**SAOUHSC_02713 Aminotran_1_2 domain-containing protein in Staphylococcus aureus [Q2FVJ8]**

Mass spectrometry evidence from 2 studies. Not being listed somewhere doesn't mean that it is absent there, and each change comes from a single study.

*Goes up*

- monensin-resistant mutant 2 vs susceptible parent strain — Staphylococcus aureus USA300 JE2 strains grown in Mueller-Hinton broth — 1.7× (n=2)
- monensin-resistant mutant 4 vs susceptible parent strain — Staphylococcus aureus USA300 JE2 strains grown in Mueller-Hinton broth — 1.7× (n=2)

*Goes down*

- A549 cell infection environment vs TSB medium — ciprofloxacin-resistant Staphylococcus aureus (strain NCTC 8325 background) — 3.7× (n=3)
- A549 cell infection environment vs TSB medium — ciprofloxacin-sensitive Staphylococcus aureus (strain NCTC 8325 background) — 1.8× (n=3)